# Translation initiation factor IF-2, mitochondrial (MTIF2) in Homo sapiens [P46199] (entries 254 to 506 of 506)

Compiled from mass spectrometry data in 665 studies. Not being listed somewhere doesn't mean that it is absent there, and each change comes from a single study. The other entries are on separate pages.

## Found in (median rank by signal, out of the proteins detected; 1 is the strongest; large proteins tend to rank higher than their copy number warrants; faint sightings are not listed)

* fibroblasts (Homo sapiens with human cytomegalovirus); rank 3300 of 6600 (1 study)
* SK-MEL-2 cells; rank 3300 of 6600 (1 study)
* transplanted colon organoids; rank 3400 of 6700 (1 study)
* pericytes (Homo sapiens with Severe acute respiratory syndrome coronavirus 2); rank 3300 of 6500 (1 study)
* iPSC-derived cardiac cells; rank 3400 of 6800 (1 study)
* HSMM-C3 cells; rank 2600 of 4100 (1 study)
* CuFi-5 cells; rank 2500 of 3700 (1 study)
* colorectal cancer organoids; rank 3300 of 6300 (2 studies, 2200 to 4300)
* umbilical vein endothelial cells; rank 3300 of 6500 (1 study)
* ovarian tumor; rank 3700 of 8100 (2 studies, 3700 to 3800)
* iPSC-derived neurons; rank 3600 of 7500 (4 studies, 2600 to 4300)
* iPSC-derived cardioids; rank 2800 of 4600 (1 study)
* SW620 cells; rank 3400 of 6800 (3 studies, 3200 to 3600)
* EGI-1 cells; rank 3200 of 5800 (1 study)
* glioblastoma cells; rank 3500 of 7200 (3 studies, 2600 to 4700)
* COR-L24 cells; rank 3800 of 8500 (1 study)
* LS1034 cells; rank 3700 of 7900 (1 study)
* ovarian carcinoma; rank 2800 of 4400 (1 study)
* iPSC-derived astrocytes; rank 3500 of 6800 (4 studies, 1600 to 4700)
* GP2d cells; rank 3300 of 6200 (1 study)
* skin organoid epidermis; rank 3500 of 7100 (1 study)
* cervical squamous cell carcinoma cells; rank 3400 of 6300 (1 study)
* lymphoma cell lines; rank 4000 of 9100 (1 study)
* LNCaP cells; rank 3700 of 7700 (2 studies, 3700 to 3800)
* MCF7 and T47D cells; rank 3600 of 7400 (1 study)
* bladder cancer cell lines; rank 3000 of 4900 (1 study)
* cerebral organoids; rank 3300 of 6100 (3 studies, 3000 to 5100)
* keratinocytes; rank 2700 of 4100 (2 studies, 2300 to 3200)
* A549-hACE2 cells; rank 3500 of 6700 (1 study)
* T-REx-293 cells; rank 4000 of 8900 (1 study)
* Caco-2 cells (Homo sapiens with Severe acute respiratory syndrome coronavirus 2); rank 3100 of 5200 (3 studies, 1900 to 3500)
* peripheral blood mononuclear cells; rank 3300 of 6100 (2 studies, 3200 to 3500)
* 143B cells; rank 2900 of 4500 (1 study)
* intestinal organoid monolayers (Homo sapiens with microbial community); rank 3400 of 6300 (1 study)
* HMy2.C1R cells; rank 3800 of 7700 (1 study)
* SaOS-2 cells; rank 3200 of 5400 (2 studies, 2000 to 4300)
* A549-hACE2 cells (Homo sapiens with Severe acute respiratory syndrome coronavirus 2); rank 3500 of 6700 (1 study)
* medulloblastoma tumor; rank 3900 of 8300 (1 study)
* testis; rank 3300 of 5700 (1 study)
* THP-1 macrophages; rank 3200 of 5500 (4 studies, 3100 to 3500)
* HaCaT cells; rank 4000 of 8400 (3 studies, 2100 to 4100)
* mesangial cells; rank 3600 of 6800 (1 study)
* induced neurons; rank 3800 of 7600 (3 studies, 2800 to 4400)
* LS174T cells; rank 3400 of 6000 (1 study)
* oral squamous cell carcinoma; rank 2900 of 4600 (1 study)
* dermal microvascular endothelial cells; rank 3500 of 6500 (1 study)
* HMC3 cells; rank 3900 of 8100 (2 studies, 3700 to 4200)
* hepatocytes; rank 3200 of 5200 (2 studies, 2900 to 3400)
* OPM-2 cells; rank 4000 of 8100 (1 study)
* DKFZ-BT40 cells; rank 3300 of 5600 (1 study)
* SH-SY5Y cells; rank 4100 of 8600 (8 studies, middle half 3000 to 4400)
* primary hepatocytes; rank 3200 of 5400 (2 studies, 3100 to 3400)
* colon mucosa; rank 3100 of 4900 (1 study)
* SK-OV-3 cells; rank 3100 of 4900 (1 study)
* pancreas; rank 3200 of 5400 (2 studies, 3100 to 3400)
* OECM-1 cells; rank 3600 of 6700 (1 study)
* leukemic stem/progenitor cells; rank 3900 of 7800 (1 study)
* liver; rank 3200 of 5300 (7 studies, 2400 to 4700)
* placenta barrier model; rank 3700 of 7000 (1 study)
* colon organoids; rank 3800 of 7500 (1 study)
* HCT-15 cells; rank 3300 of 5400 (1 study)
* colon; rank 3000 of 4400 (3 studies, 2800 to 3700)
* SW480 cells; rank 3800 of 7400 (6 studies, 2300 to 5300)
* SK-N-BE(2) cells; rank 3600 of 6600 (2 studies, 3500 to 3800)
* H441 cells; rank 4000 of 7700 (2 studies, 3800 to 4100)
* NCI-H1975 cells; rank 4000 of 7900 (1 study)
* exocrine pancreas parenchyma; rank 3500 of 5900 (1 study)
* iPSC-derived neural cells; rank 4100 of 8300 (1 study)
* CD4+CCR6+ T cells; rank 3200 of 5000 (1 study)
* KURAMOCHI cells; rank 3200 of 5100 (1 study)
* skull bone marrow; rank 3000 of 4300 (1 study)
* medulloblastoma; rank 4000 of 7700 (2 studies, 3900 to 4100)
* H460 cells; rank 3700 of 6500 (1 study)
* BE(2)-C cells; rank 3900 of 7400 (1 study)
* CD4+ T cells; rank 4000 of 7700 (2 studies, 3700 to 4300)
* SW1990 cells; rank 3800 of 7000 (1 study)
* aortic endothelial cells; rank 3600 of 6100 (2 studies, 2600 to 4600)
* Panc-1 cells; rank 3700 of 6600 (5 studies, 3200 to 5300)
* mobilized peripheral blood CD34+ cells; rank 4200 of 8300 (1 study)
* HBEC3-KT cells; rank 3100 of 4600 (1 study)
* BT40 cells; rank 3100 of 4600 (1 study)
* esophagus; rank 3600 of 6000 (1 study)
* A375R cells; rank 3500 of 5600 (1 study)
* BT-474 cells; rank 3600 of 6100 (3 studies, 1600 to 3600)
* pluripotent stem cells; rank 3500 of 5600 (1 study)
* Ewing sarcoma cells; rank 4000 of 7300 (1 study)
* iPSC-derived neuronal cells; rank 4100 of 7600 (1 study)
* MelJuSo cells; rank 3800 of 6700 (1 study)
* thoracic aorta; rank 3800 of 6800 (1 study)
* lung; rank 4600 of 9800 (2 studies, 4200 to 5000)
* hTERT RPE-1 cells; rank 3900 of 7100 (1 study)
* DU145 cells; rank 3700 of 6200 (2 studies, 3400 to 4000)
* Caco-2 cells; rank 3400 of 5200 (5 studies, 2700 to 3500)
* naive T cells; rank 3400 of 5400 (1 study)
* T24 cells; rank 4100 of 7700 (2 studies, 2800 to 5500)
* A431 cells; rank 4200 of 8000 (2 studies, 3700 to 4700)
* hippocampus; rank 3400 of 5300 (1 study)
* tumor pericytes; rank 3500 of 5600 (1 study)
* jejunal enteroids; rank 3900 of 6700 (1 study)
* MD55A3 cells; rank 4200 of 7700 (1 study)
* LPS141 cells; rank 4300 of 8200 (1 study)
* SK-MEL-147 cells; rank 4300 of 8000 (1 study)
* HFFF-TERT fibroblasts (Homo sapiens with human cytomegalovirus); rank 3700 of 5800 (1 study)
* CD8+ CAR-T cells; rank 3800 of 6400 (1 study)
* Jurkat cells; rank 4000 of 7000 (6 studies, 3400 to 4400)
* enteroids; rank 3800 of 6300 (1 study)
* CaOV3 cells; rank 3400 of 5000 (1 study)
* ES-2 cells; rank 3400 of 4800 (1 study)
* endothelial colony forming cells; rank 4400 of 8300 (1 study)
* cortical organoids; rank 3600 of 5400 (2 studies, 3300 to 3900)
* LM3 cells; rank 3500 of 5300 (1 study)
* dermal fibroblasts; rank 4100 of 7100 (2 studies, 3400 to 4800)
* induced pluripotent stem cells; rank 4300 of 7800 (9 studies, middle half 4100 to 4400)
* memory T cells; rank 3600 of 5500 (1 study)
* SK-N-BE(2) cells (Homo sapiens with Human alphaherpesvirus 3); rank 3700 of 5600 (1 study)
* IGROV1 cells; rank 3500 of 5200 (1 study)
* MOLT-4 cells; rank 3900 of 6100 (1 study)
* jejunal mucosa; rank 4000 of 6400 (1 study)
* anterior lens capsule; rank 3700 of 5500 (1 study)
* BLM cells; rank 4400 of 7700 (1 study)
* granulosa cells; rank 3800 of 5700 (1 study)
* DKFZ-BT66 cells; rank 3800 of 5700 (1 study)
* CA1 region of hippocampus; rank 3700 of 5300 (1 study)
* ME-1 cells; rank 3800 of 5800 (1 study)
* 22Rv1 cells; rank 4200 of 6700 (3 studies, 2300 to 4200)
* LX-2 cells; rank 4300 of 7300 (2 studies, 4000 to 4700)
* TIG-3 cells; rank 4200 of 6700 (1 study)
* cancer-associated fibroblasts; rank 4200 of 6700 (2 studies, 3400 to 4900)
* AC16 cells; rank 4100 of 6500 (2 studies, 4000 to 4200)
* liver endothelial cells; rank 4700 of 8400 (1 study)
* colon cancer cells; rank 4000 of 6100 (1 study)
* HEL cells; rank 3800 of 5500 (1 study)
* NCI-H292 cells; rank 4000 of 6000 (1 study)
* brain endothelial cells; rank 4700 of 8500 (1 study)
* GAMG cells; rank 4300 of 7000 (2 studies, 4200 to 4500)
* iPSC-derived endothelial cells; rank 4200 of 6700 (1 study)
* pleura; rank 3900 of 5500 (1 study)
* HEK293 Flp-In cells; rank 4800 of 8400 (1 study)
* SIG-M5 cells; rank 4000 of 5800 (1 study)
* SKOV3-IP1 cells; rank 4100 of 6300 (1 study)
* mesenchymal stem cells; rank 4300 of 6900 (2 studies, 3900 to 4800)
* lentoid bodies; rank 4900 of 8700 (1 study)
* iPSC-derived midbrain dopaminergic neurons; rank 4400 of 6800 (2 studies, 3800 to 4900)
* white matter; rank 4400 of 6900 (1 study)
* HUVEC; rank 4900 of 8500 (3 studies, 4200 to 5100)
* embryoid bodies; rank 4500 of 7200 (1 study)
* cardiac endothelial cells; rank 4900 of 8400 (1 study)
* lung endothelial cells; rank 4900 of 8500 (1 study)
* MM6 cells; rank 4100 of 5900 (1 study)
* cholangiocytes; rank 4700 of 7500 (1 study)
* LM2 cells; rank 4700 of 7400 (1 study)
* iPSC-derived dopaminergic neurons; rank 5200 of 8800 (1 study)
* T-ALL cells; rank 4800 of 7500 (1 study)
* kidney endothelial cells; rank 5200 of 8500 (1 study)
* blood outgrowth endothelial cells; rank 5200 of 8300 (1 study)
* iPSC-derived midbrain progenitor cells; rank 4700 of 6700 (1 study)

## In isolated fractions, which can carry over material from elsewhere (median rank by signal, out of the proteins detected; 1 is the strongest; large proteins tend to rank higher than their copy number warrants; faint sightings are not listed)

* K562 cells, mitochondria; rank 380 of 3100 (1 study)
* HEK293T cells, SEC61b-positive ER membrane vesicles; rank 360 of 1700 (1 study)
* brain, sarkosyl-insoluble fraction; rank 450 of 2500 (1 study)
* PC-3 cells, membranes; rank 680 of 4600 (1 study)
* MOLM-13 cells, mitochondria; rank 630 of 2100 (1 study)
* HEK293T cells, mitochondria; rank 720 of 2700 (2 studies, 690 to 750)
* SH-SY5Y cells, mitochondria; rank 800 of 3000 (1 study)
* HEK293 cells, mitochondria; rank 1400 of 5700 (2 studies, 1000 to 1800)
* K562 cells, NP-40-soluble fraction; rank 1500 of 5400 (1 study)
* angular gyrus, sarkosyl-insoluble fraction; rank 2000 of 7500 (1 study)

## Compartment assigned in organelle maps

* mitochondrion; U2OS cells, NCI-H1975 cells, NCI-H727 cells, Flp-In 293 cells, MRC-5 cells, fibroblasts, liver, HEK293 cells, SGBS adipocytes, THP-1 cells, iNeurons, iPSC-CMs, CFBE41o- cells, A549 cells

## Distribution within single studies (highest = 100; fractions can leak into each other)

* pleura cancer cell lines 100, biliary tract cancer cell lines 81, lung cancer cell lines 70, skin cancer cell lines 69, down to haematopoietic and lymphoid cancer cell lines 49
* MDA-MB-157 cells 100, CAL-51 cells 77, HCC1419 cells 76, HCC1143 cells 75, down to BT-20 cells 58
* HCC1599 cells 100, HCC2157 cells 96, MDA-MB-231 cells 73, MDA-MB-453 cells 71, down to BT-549 cells 53
* foreskin fibroblasts 100, induced pluripotent stem cells 76, embryoid bodies 56
* RKO cells 100, HT-29 cells 40, induced pluripotent stem cells 39
* HL-60 cells 100, ME-1 cells 56, SIG-M5 cells 50, MM6 cells 46, down to THP-1 cells 17
* white adipose tissue 100, adipocytes 84, stromal vascular fraction 19
* HCT116 cells 100, HEK293T cells 94, U2OS cells 73, RPE1 cells 55
* PLC/PRF/5 cells 100, HuH-1 cells 98, HuH-6 cells 85, SNU-182 cells 77, down to HLF cells 18
* K562 cells 100, NCI-H2030 cells 62, SK-MEL-2 cells 56, MCF7 cells 46, down to Jurkat cells 16
* AsPC-1 cells 100, HPAC cells 96, Panc 10.05 cells 95, MIA PaCa-2 cells 68, down to PANC-1 cells 50
* PLC/PRF/5 cells 100, HuH-1 cells 99, Huh-6 cells 85, SNU-182 cells 77, down to HLF cells 18
* fractions of HEK293T cells: REEP5-positive ER membrane vesicles 100, whole 60, microsomes 39
* fractions of HEK293T cells: SEC61b-positive ER membrane vesicles 100, microsomes 15, whole 6
* fractions of MDA-MB-231 cells: motile vesicles 100, blebbisomes 46, large extracellular vesicles 9, small extracellular vesicles 6

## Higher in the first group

* 10-week cortical organoids differentiated from human induced pluripotent stem cells vs human induced pluripotent stem cells (UCLiOO017-A-1 line); cortical organoids (BrainPhys medium) vs undifferentiated iPSCs: 1.7-fold (n=3)
* cultured human cells; FBL knockdown vs scrambled control, 96 h: 1.4-fold (n=3)
* laser-microdissected epithelial cells from human fallopian tube lesions and high-grade serous carcinoma; invasive carcinoma vs FOXJ1-negative epithelium: 1.6-fold (n=6)
* human hematopoietic stem cells cultured ex vivo; day 11 vs day 7 of culture: quantified only in Day 11 (n=4)
* human HMC3 microglial cells; narciclasine (24 h) vs DMSO: 1.7-fold (n=3)
* human HMC3 microglial cells; Torin2 (24 h) vs DMSO: 2-fold (n=3)
* human hiPSC-derived Ngn2-induced neurons vs human hiPSCs; Ngn2-induced neurons (18 days) vs hiPSCs: 2.3-fold (n=2)
* human iPSC-derived cardiomyocytes; day 60 vs day 5 of maturation, wild type: quantified only in WT day 60 flat (n=3)
* human iPSC-derived cardiomyocytes; day 60 vs day 5 of maturation, cTnC D65A mutant: quantified only in D65A day 60 flat (n=3)
* human NGN3-inducible iPSC-derived neurons (NGN3m line) differentiated in culture; day 5 vs day 3 of doxycycline-induced NGN3 differentiation: 2.6-fold (n=3)
* human Ff-I01 iPSCs differentiated into hepatocyte-like cells in 2D culture; day 4 of differentiation vs day 0 iPSCs: 1.4-fold (n=2)
* human Ff-I01 iPSCs differentiated into hepatocyte-like cells in 2D culture; day 7 of differentiation vs day 0 iPSCs: 2.1-fold (n=3)
* human Ff-I01 iPSCs differentiated into hepatocyte-like cells in 2D culture; day 9 of differentiation vs day 0 iPSCs: 1.8-fold (n=3)
* human Ff-I01 iPSCs differentiated into hepatocyte-like cells in 2D culture; day 11 of differentiation vs day 0 iPSCs: 2-fold (n=3); this study has 3 more such comparisons
* human K562 cells with SNORD98 gene inactivated; PMA vs untreated, in SNORD98-inactivated cells: 1.6-fold (n=4)
* liver tissue from patients with hepatocellular carcinoma; hepatocellular carcinoma tumor vs adjacent non-tumor tissue: 1.6-fold (n=124)
* human MCF-7 breast cancer cells FACS-sorted from 3D spheroids; co-culture with neural progenitor cells vs spheroids alone: 1.4-fold (n=4)
* human MDA-MB-231 triple-negative breast cancer cells; radioresistant vs parental (radiosensitive): 2.8-fold (n=3)
* primary human myotubes differentiated in culture from skeletal muscle myoblasts in serum-free medium; IGF1 supplementation vs none, day 9 of differentiation: 2.9-fold (n=4)
* primary human myotubes differentiated in culture from skeletal muscle myoblasts in serum-free medium; day 10 vs day 1 of differentiation, without IGF1: 1.8-fold (n=4)
* human NB1 neuroblastoma cells; ALKAL2 with lorlatinib vs ALKAL2 alone, 24 h: 1.3-fold (n=2)
* pancreatic cells differentiated in vitro from human embryonic stem cell line HUES8; day 59 duct-like organoids vs day 13 pancreatic progenitors: 1.7-fold (n=3)
* human SH-SY5Y neuroblastoma cells; differentiated vs undifferentiated, wild type: 1.7-fold (n=3)
* human SH-SY5Y neuroblastoma cells; differentiation for 10 days vs undifferentiated, wild type: 2.3-fold (n=3)
* vastus lateralis skeletal muscle of adult men; long-term endurance training vs untrained, in men: 1.4-fold (n=9)
* PMA-differentiated human THP-1 macrophages; MVA infection (12 h) vs mock-infected (12 h): 1.4-fold (n=2)
* PMA-differentiated human THP-1 macrophages; MVA infection with cytosine arabinoside (12 h) vs mock-infected (12 h): 1.4-fold (n=2)
* PMA-differentiated human THP-1 macrophages vs human THP-1 cells; PMA-differentiated M0 macrophages vs undifferentiated THP-1 monocytes: 1.8-fold (n=3)

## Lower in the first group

* human 22Rv1 prostate cancer cells vs human RWPE-1 benign prostate epithelial cells; 22Rv1 prostate cancer cells vs benign RWPE-1 cells, both in MEM: 1.9-fold (n=3)
* human C3A hepatocellular carcinoma cells; 3D culture vs 2D culture: 1.6-fold (n=3)
* human DU145 prostate cancer cells; GC7 vs untreated: 3.6-fold (n=3)
* embryoid bodies differentiated from human hi12 iPSCs vs human hi12 induced pluripotent stem cells; embryoid bodies vs iPSCs: 1.3-fold (n=3)
* human FreeStyle 293-F (HEK293) suspension cells; AAV5 triple transfection (72 h) vs mock transfection: 1.8-fold (n=3)
* human HEK293 cells; COX6B1 knockout vs wild type: 1.5-fold (n=3)
* human HEK293T cells; chronic heat stress 39 °C for 4 days vs 37 °C, Hsp90α knockout: 1.7-fold (n=3)
* human HEK293T cells; chronic heat stress 39 °C for 4 days vs 37 °C, Hsp90β knockout: 1.5-fold (n=3)
* differentiated human HepaRG liver cells; 10 µM tebufenpyrad vs DMSO control, 24 h: 2.5-fold (n=3)
* human induced pluripotent stem cells differentiated into keratinocytes in culture; passage 0 vs day 17 of differentiation: 1.6-fold (n=5)
* human NGN3-inducible iPSC-derived neurons (NGN3m line) differentiated in culture; day 1 vs day 0 of doxycycline-induced NGN3 differentiation: 1.7-fold (n=3)
* human NGN3-inducible iPSC-derived neurons (NGN3m line) differentiated in culture; day 3 vs day 0 of doxycycline-induced NGN3 differentiation: 2-fold (n=3)
* NP-40-soluble proteins of human K562 cells; heat shock (0 h recovery) vs mock shock: 1.4-fold (n=3)
* NP-40-soluble proteins of human K562 cells; heat shock (1 h recovery) vs mock shock: 1.3-fold (n=3)
* NP-40-soluble proteins of human K562 cells; heat shock (2 h recovery) vs mock shock: 1.3-fold (n=3)
* NP-40-soluble proteins of human K562 cells; heat shock (3 h recovery) vs mock shock: 1.5-fold (n=3)
* lysosomes isolated by Lyso-IP from human K562 CRISPRi cells (total lysosomal extract); MYLIP knockdown vs non-targeting control: 1.4-fold (n=3)
* human LNCaP prostate cancer cells; GC7 vs untreated: 1.8-fold (n=3)
* human MCF-7 breast cancer cells; 3T3-L1A-derived extracellular vesicles (2 µg/ml, 48 h) vs untreated: 2-fold (n=9)
* human RPE1 cells arrested in G1 with palbociclib; palbociclib alone (enlarged) vs palbociclib plus Torin1 for 6 days: 1.7-fold (n=3)
* human umbilical vein endothelial cells (HUVEC) cultured under flow or static conditions; laminar shear stress vs static: 1.6-fold (n=4)
* human umbilical vein endothelial cells (HUVEC) cultured under flow or static conditions; oscillatory shear stress vs static: 1.6-fold (n=4)

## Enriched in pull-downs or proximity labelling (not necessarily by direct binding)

* streptavidin pull-downs of biotinylated proteins from human HEK293 (Flp-In T-REx) cells expressing PSMA4-miniTurbo vs streptavidin pull-downs of biotinylated proteins from human HEK293 (Flp-In T-REx) cells expressing miniTurbo alone; PSMA4-miniTurbo pull-down vs miniTurbo-only control pull-down, both untreated: 8.2-fold (n=4)
* streptavidin pull-downs of biotinylated proteins from mitochondria of human HEK293 Flp-In T-REx cells expressing BirA* fusions; GTPBP8-BirA* vs mitochondrial targeting sequence-BirA* control: 11-fold (n=3)
* streptavidin pull-downs of biotinylated proteins from mitochondria of human HEK293 Flp-In T-REx cells expressing BirA* fusions; GTPBP8 S124A-BirA* vs mitochondrial targeting sequence-BirA* control: 10-fold (n=3)
* streptavidin pull-downs from human HEK-293 cells expressing AP-ubiquitin and BirA constructs; BirA-RAD18 vs BirA control, both UV-exposed with biotin: 2.9-fold (n=3)
* streptavidin pull-downs of biotin-labelled proteins from human HEK293 cells expressing mitochondrial matrix-targeted APEX2; MTS-APEX2 labelling pull-down vs negative control: quantified only in MTS-APEX2 (n=3)
* pull-downs with recombinant K57A-Rlig1 from lysates of human HEK293 Rlig1-knockout cells vs pull-downs with beads alone from lysates of human HEK293 Rlig1-knockout cells; K57A-Rlig1 pull-down vs bead control, unstressed cells: quantified only in K57A-Rlig1 (n=3)
* pull-downs with recombinant K57A-Rlig1 from lysates of human HEK293 Rlig1-knockout cells vs pull-downs with beads alone from lysates of human HEK293 Rlig1-knockout cells; K57A-Rlig1 pull-down vs bead control, menadione-treated cells: quantified only in K57A-Rlig1 (n=3)
* antibody-guided proximity-labeling pull-downs from human HEK293T cells; anti-SSBP1 antibody vs control IgG: 8.5-fold (n=3)
* antibody-guided proximity-labeling pull-downs from human HEK293T cells; anti-TOMM20 antibody vs control IgG: 8.2-fold (n=3)
* NME1 pull-downs from human HEK293T cell lysate; oligo-pS94-NME1 bait vs pS94-NME1 bait: quantified only in oligo-pS94-NME1 (n=4, technical repeats)

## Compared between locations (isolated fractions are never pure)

* Homo sapiens; primary adipocytes vs stromal vascular fraction: 3.4-fold higher (n=7)
* Homo sapiens CD4+ T cells; membrane/organelle fraction vs cytosol, resting cells: 6.8-fold higher (n=3)
* Homo sapiens; fibroblasts vs iPSCs: 1.3-fold higher (n=3)
* human HEK293T cells expressing cleavable epitope-tagged SEC61b; microsomes vs cell lysate: 2.2-fold higher (n=3)
* Homo sapiens; HepG2 cells vs PH5CH hepatocytes: 2.4-fold higher (n=3)
* Homo sapiens; KURAMOCHI vs OVSAHO cells: 1.7-fold lower (n=6)
* extracellular vesicles from human MDA-MB-231 breast cancer cells; MoVes vs small EVs: 18-fold higher (n=3)
* human neural stem cells; nucleus vs whole cell input: 1.6-fold lower (n=4)
* human neural stem cells; nucleus vs cytosol: 1.8-fold lower (n=4)
* Homo sapiens; RKO cells vs iPSCs: 2.5-fold higher (n=3)
* Homo sapiens; whole adipose tissue vs stromal vascular fraction: 4.9-fold higher (n=7)